Peptidyl-prolyl cis-trans isomerase FKBP20-1 (FKBP20-1), Arabidopsis thaliana

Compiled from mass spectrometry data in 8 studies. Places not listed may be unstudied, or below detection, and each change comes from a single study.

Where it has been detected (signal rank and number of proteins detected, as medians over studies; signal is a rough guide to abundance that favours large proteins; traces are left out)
  shoot; no. 2100 of 3700 (1 study)
  root; no. 2700 of 4800 (1 study)
  leaf epidermis; no. 2600 of 3700 (1 study)
  seed; no. 3900 of 7800 (1 study)
  seedling; no. 3300 of 5400 (2 studies, 2500 to 4100)
  whole plant; no. 4300 of 8400 (2 studies, 4100 to 4500)

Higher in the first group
  Cvi-0 vs Col-0, imbibed seeds, monosomal fraction, in seeds of Arabidopsis thaliana accession Cvi-0 vs seeds of Arabidopsis thaliana accession Col-0: quantified only in Cvi IM mono (n=3)